**ctnnd1, Catenin (cadherin-associated protein), delta 1 in Danio rerio**

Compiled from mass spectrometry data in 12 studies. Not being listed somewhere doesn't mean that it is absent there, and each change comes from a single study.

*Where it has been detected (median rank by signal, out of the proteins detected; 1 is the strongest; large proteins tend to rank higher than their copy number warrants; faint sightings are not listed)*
* PAC2 cells  #960 of 6400 (1 study)
* embryo  #950 of 5700 (2 studies, 760 to 1100)
* liver  #1000 of 5200 (1 study)
* sperm  #970 of 4700 (1 study)
* larval trunk  #1200 of 5700 (1 study)
* larva  #1300 of 6000 (1 study)
* ventricle  #1800 of 5000 (1 study)
* atrium  #1900 of 5300 (1 study)
* endothelial cells  #1100 of 2000 (1 study)
* gastrointestinal tract  #1100 of 1700 (1 study)
* eye  #1900 of 2700 (1 study)

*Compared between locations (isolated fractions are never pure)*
* lens nucleus vs lens cortex [lens of adult wild-type AB zebrafish]: 3.1-fold higher (n=3)